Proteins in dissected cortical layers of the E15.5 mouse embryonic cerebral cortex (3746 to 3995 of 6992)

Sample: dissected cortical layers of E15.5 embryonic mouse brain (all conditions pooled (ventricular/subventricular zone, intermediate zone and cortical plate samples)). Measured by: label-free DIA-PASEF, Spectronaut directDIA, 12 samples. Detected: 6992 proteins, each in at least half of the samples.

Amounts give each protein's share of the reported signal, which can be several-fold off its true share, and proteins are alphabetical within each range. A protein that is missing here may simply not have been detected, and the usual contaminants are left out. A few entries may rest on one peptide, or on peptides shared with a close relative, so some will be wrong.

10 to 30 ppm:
• Acbd6 Acyl-CoA-binding domain-containing protein 6
• Adgrl2 Adhesion G protein-coupled receptor L2
• Ankle2 Ankyrin repeat and LEM domain-containing protein 2
• Ankrd17 Ankyrin repeat domain-containing protein 17
• Ankrd50 Ankyrin repeat domain 50
• Anxa1 Annexin A1
• Apbb1 Amyloid beta precursor protein binding family B member 1
• Apol10b Apolipoprotein L 10B
• Arb2a Cotranscriptional regulator ARB2A
• Arfgap3 ADP-ribosylation factor GTPase-activating protein 3
• Arfip1 Arfaptin-1
• Arfip2 Arfaptin-2
• Arhgap32 Rho GTPase-activating protein 32
• Arhgap33 Rho GTPase-activating protein 33
• Arl2bp ADP-ribosylation factor-like protein 2-binding protein
• Arl6ip1 ADP-ribosylation factor-like protein 6-interacting protein 1
• Arln Sarcoplasmic/endoplasmic reticulum calcium ATPase regulator ARLN
• Ascc2 Activating signal cointegrator 1 complex subunit 2
• Atg2b Autophagy-related protein 2 homolog B
• Borcs5 BLOC-1-related complex subunit 5
• Brsk1 Serine/threonine-protein kinase BRSK1
• C2cd5 C2 domain-containing protein 5
• Caap1 Caspase activity and apoptosis inhibitor 1
• Carnmt1 Carnosine N-methyltransferase
• Cblb E3 ubiquitin-protein ligase CBL-B
• Ccdc134 Coiled-coil domain-containing protein 134
• Ccdc167 Coiled-coil domain-containing protein 167
• Ccnt1 Cyclin-T1
• Ccnyl1 Cyclin-Y-like protein 1
• Cd276 CD276 antigen
• Cdk2ap1 Cyclin-dependent kinase 2-associated protein 1
• Cdk7 Cyclin-dependent kinase 7
• Cdkal1 Threonylcarbamoyladenosine tRNA methylthiotransferase
• Clip3 CAP-Gly domain-containing linker protein 3
• Clvs1 Clavesin-1
• Cmc2 COX assembly mitochondrial protein 2 homolog
• Cmip C-Maf-inducing protein
• Coil Coilin
• Commd7 COMM domain-containing protein 7
• Commd8 COMM domain-containing protein 8
• Cpe Carboxypeptidase E
• Cxxc1 CXXC-type zinc finger protein 1
• Cyhr1 Cysteine and histidine-rich protein 1
• Daam1 Disheveled-associated activator of morphogenesis 1
• Dach1 Dachshund homolog 1
• Dapk1 Death-associated protein kinase 1
• Def6 Differentially expressed in FDCP 6
• Dgke Diacylglycerol kinase epsilon
• Dnajb6 DnaJ homolog subfamily B member 6
• Dph6 Diphthine--ammonia ligase
• Dvl2 Segment polarity protein dishevelled homolog DVL-2
• Egln1 Egl nine homolog 1
• Eml2 Echinoderm microtubule-associated protein-like 2
• Erbin Erbin
• Ergic2 Endoplasmic reticulum-Golgi intermediate compartment protein 2
• Erlin1 Erlin-1
• Ezh2 Histone-lysine N-methyltransferase EZH2
• Fam76b Protein FAM76B
• Fbxl19 F-box/LRR-repeat protein 19
• Fcsk L-fucose kinase
• Fez1 Fasciculation and elongation protein zeta-1
• Flad1 FAD synthase
• Flii Protein flightless-1 homolog
• Flnc Filamin-C
• Frmd4a FERM domain-containing protein 4A
• Fth1 Ferritin heavy chain
• Fyttd1 UAP56-interacting factor
• Gabbr1 Gamma-aminobutyric acid type B receptor subunit 1
• Gadd45gip1 Large ribosomal subunit protein mL64
• Galk2 N-acetylgalactosamine kinase
• Gba2 Non-lysosomal glucosylceramidase
• Gcat 2-amino-3-ketobutyrate coenzyme A ligase, mitochondrial
• Gins3 DNA replication complex GINS protein PSF3
• Git2 ARF GTPase-activating protein GIT2
• Gm49510 Predicted gene, 49510
• Gm56451 Predicted gene, 56451
• Gnl3 Guanine nucleotide-binding protein-like 3
• Golph3l Golgi phosphoprotein 3-like
• Gpn2 GPN-loop GTPase 2
• Grk6 G protein-coupled receptor kinase 6
• Gsdme Gasdermin-E
• Hax1 HCLS1-associated protein X-1
• Hecw1 E3 ubiquitin-protein ligase HECW1
• Helb DNA helicase B
• Hmga1 High mobility group protein HMG-I/HMG-Y
• Hmgcr 3-hydroxy-3-methylglutaryl-coenzyme A reductase
• Hycc1 Hyccin
• Inpp4a Phosphatidylinositol-3,4-bisphosphate 4-phosphatase
• Ints12 Integrator complex subunit 12
• Ints8 Integrator complex subunit 8
• Ipo8 Importin-8
• Isy1 Pre-mRNA-splicing factor ISY1 homolog
• Itch E3 ubiquitin-protein ligase Itchy
• Itgav Integrin alpha-V
• Jam3 Junctional adhesion molecule C
• Jmy Junction-mediating and -regulatory protein
• Kctd15 BTB/POZ domain-containing protein KCTD15
• Khdc4 KH homology domain-containing protein 4
• Kif1b Kinesin-like protein KIF1B
• Kif5a Kinesin heavy chain isoform 5A
• Klhdc4 Kelch domain-containing protein 4
• Krt18 Keratin, type I cytoskeletal 18
• Leng8 Leukocyte receptor cluster member 8 homolog
• Lmo1 Rhombotin-1
• Lsg1 Large subunit GTPase 1 homolog
• Ly6h Lymphocyte antigen 6H
• Mapk11 Mitogen-activated protein kinase 11
• Mapk14 Mitogen-activated protein kinase 14
• Mark1 Serine/threonine-protein kinase MARK1
• Mcat Malonyl-CoA-acyl carrier protein transacylase, mitochondrial
• Mcu Calcium uniporter protein, mitochondrial
• Mea1 Male-enhanced antigen 1
• Mecp2 Methyl-CpG-binding protein 2
• Med24 Mediator of RNA polymerase II transcription subunit 24
• Med8 Mediator of RNA polymerase II transcription subunit 8
• Memo1 Protein MEMO1
• Men1 Menin
• Mepce 7SK snRNA methylphosphate capping enzyme
• Mettl13 eEF1A lysine and N-terminal methyltransferase
• Mettl14 N(6)-adenosine-methyltransferase non-catalytic subunit METTL14
• Mettl26 Methyltransferase-like 26
• Mical3 [F-actin]-monooxygenase MICAL3
• Mmaa Methylmalonic aciduria type A homolog, mitochondrial
• Mprip Myosin phosphatase Rho-interacting protein
• Mre11 Double-strand break repair protein MRE11
• Mrfap1 MORF4 family-associated protein 1
• Mrgbp MRG/MORF4L-binding protein
• Mrpl1 Large ribosomal subunit protein uL1m
• Mrpl10 Large ribosomal subunit protein uL10m
• Mrps10 Small ribosomal subunit protein uS10m
• Mrps24 Small ribosomal subunit protein uS3m
• Mrps26 Small ribosomal subunit protein mS26
• Mrps31 Small ribosomal subunit protein mS31
• Mrps33 Small ribosomal subunit protein mS33
• Mrto4 mRNA turnover protein 4 homolog
• Mvb12a Multivesicular body subunit 12A
• Naa20 N-alpha-acetyltransferase 20
• Nacc1 Nucleus accumbens-associated protein 1
• Nat10 RNA cytidine acetyltransferase
• Nck1 SH2/SH3 adapter protein Nck1
• Ndc1 Nucleoporin NDC1
• Ndufaf4 NADH dehydrogenase [ubiquinone] 1 alpha subcomplex assembly factor 4
• Ndufaf7 Protein arginine methyltransferase NDUFAF7, mitochondrial
• Nectin1 Nectin-1
• Nf2 Merlin
• Nol4l Nucleolar protein 4-like
• Nop10 H/ACA ribonucleoprotein complex subunit 3
• Nop16 Nucleolar protein 16
• Npc1 NPC intracellular cholesterol transporter 1
• Nub1 NEDD8 ultimate buster 1
• Nucb2 Nucleobindin-2
• Olfm1 Noelin
• Ophn1 Oligophrenin-1
• Pak5 Serine/threonine-protein kinase PAK 5
• Palmd Palmdelphin
• Patl1 Protein PAT1 homolog 1
• Pcbp3 Poly(rC)-binding protein 3
• Pcf11 Pre-mRNA cleavage complex 2 protein Pcf11
• Pcyt2 Ethanolamine-phosphate cytidylyltransferase
• Pdlim1 PDZ and LIM domain protein 1
• Phyhipl Phytanoyl-CoA hydroxylase-interacting protein-like
• Pi4k2a Phosphatidylinositol 4-kinase type 2-alpha
• Pik3c3 Phosphatidylinositol 3-kinase catalytic subunit type 3
• Pkn2 Serine/threonine-protein kinase N2
• Plscr3 Phospholipid scramblase 3
• Polb DNA polymerase beta
• Polr2h DNA-directed RNA polymerases I, II, and III subunit RPABC3
• Polr3f DNA-directed RNA polymerase III subunit RPC6
• Pou3f2 POU domain, class 3, transcription factor 2
• Ppic Peptidyl-prolyl cis-trans isomerase C
• Ppp6r1 Serine/threonine-protein phosphatase 6 regulatory subunit 1
• Prickle1 Prickle-like protein 1
• Prim1 DNA primase small subunit
• Pus10 tRNA pseudouridine synthase Pus10
• Pus7 Pseudouridylate synthase 7 homolog
• Q3TQI7 Splicing factor C9orf78 homolog
• Rabggtb Geranylgeranyl transferase type-2 subunit beta
• Rapgef1 Rap guanine nucleotide exchange factor (GEF) 1
• Rbbp6 E3 ubiquitin-protein ligase RBBP6
• Rbl1 Retinoblastoma-like protein 1
• Rcor1 REST corepressor 1
• Relch RAB11-binding protein RELCH
• Rgma Repulsive guidance molecule A
• Rhbdd2 Rhomboid domain-containing protein 2
• Rngtt mRNA-capping enzyme
• Rpl37a Large ribosomal subunit protein eL43
• Rrp1 Ribosomal RNA processing protein 1 homolog A
• Rusf1 RUS family member 1
• Scd2 Stearoyl-CoA desaturase 2
• Scyl1 N-terminal kinase-like protein
• Sec31b Protein transport protein Sec31B
• Setd7 Histone-lysine N-methyltransferase SETD7
• Sfswap Splicing factor, suppressor of white-apricot homolog
• Sgip1 SH3-containing GRB2-like protein 3-interacting protein 1
• Sh2b1 SH2B adapter protein 1
• Sh3bp2 SH3 domain-binding protein 2
• Slc1a4 Neutral amino acid transporter A
• Slc29a1 Equilibrative nucleoside transporter 1
• Slc38a3 Sodium-coupled neutral amino acid transporter 3
• Smug1 Single-strand selective monofunctional uracil DNA glycosylase
• Snf8 Vacuolar-sorting protein SNF8
• Snrnp27 U4/U6.U5 small nuclear ribonucleoprotein 27 kDa protein
• Snx16 Sorting nexin-16
• Sord Sorbitol dehydrogenase
• Sox9 Transcription factor SOX-9
• Spc25 Kinetochore protein Spc25
• Spen Msx2-interacting protein
• Spg21 Maspardin
• Srgap1 SLIT-ROBO Rho GTPase-activating protein 1
• Srpk1 SRSF protein kinase 1
• Ssna1 Microtubule nucleation factor SSNA1
• Stard3nl STARD3 N-terminal-like protein
• Stau2 Double-stranded RNA-binding protein Staufen homolog 2
• Steep1 STING ER exit protein
• Stk38 Serine/threonine-protein kinase 38
• Stx5 Syntaxin-5
• Syn2 Synapsin-2
• Syngr1 Synaptogyrin-1
• Tab1 TGF-beta-activated kinase 1 and MAP3K7-binding protein 1
• Taf9 Transcription initiation factor TFIID subunit 9
• Taok1 Serine/threonine-protein kinase TAO1
• Tbck TBC domain-containing protein kinase-like protein
• Ten1 CST complex subunit TEN1
• Tex30 Testis-expressed protein 30
• Them4 Acyl-coenzyme A thioesterase THEM4
• Timm10b Mitochondrial import inner membrane translocase subunit Tim10 B
• Tmem230 Transmembrane protein 230
• Tmem256 Transmembrane protein 256
• Tmem63b CSC1-like protein 2
• Tmem65 Transmembrane protein 65
• Tmem9b Transmembrane protein 9B
• Tomm7 Mitochondrial import receptor subunit TOM7 homolog
• Tor1a Torsin-1A
• Tp53rkb EKC/KEOPS complex subunit Tp53rkb
• Tpp1 Tripeptidyl-peptidase 1
• Tprkb EKC/KEOPS complex subunit Tprkb
• Trappc11 Trafficking protein particle complex subunit 11
• Uap1l1 UDP-N-acetylhexosamine pyrophosphorylase-like protein 1
• Uckl1 Uridine-cytidine kinase-like 1
• Ufsp2 Ufm1-specific protease 2
• Ugdh UDP-glucose 6-dehydrogenase
• Unc45a Protein unc-45 homolog A
• Unk RING finger protein unkempt homolog
• Vangl2 Vang-like protein 2
• Wdr43 WD repeat-containing protein 43
• Wipi2 WD repeat domain phosphoinositide-interacting protein 2
• Xab2 Pre-mRNA-splicing factor SYF1
• Yif1b Protein YIF1B
• Zmym2 Zinc finger MYM-type protein 2
• Znf318 Zinc finger protein 318